**Caenorhabditis elegans C23G10.7 (Probable tRNA (uracil-O(2)-)-methyltransferase)**

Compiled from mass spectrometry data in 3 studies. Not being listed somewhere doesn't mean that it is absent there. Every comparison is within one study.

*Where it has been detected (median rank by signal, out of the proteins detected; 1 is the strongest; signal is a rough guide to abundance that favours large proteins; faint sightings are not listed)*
* whole animal — rank 2800 of 4300 (1 study)
* whole organism — rank 3600 of 5300 (1 study)

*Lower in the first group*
* insoluble protein aggregates from Caenorhabditis elegans; day 6 vs day 0, wild type: quantified only in wt D0 (n=3)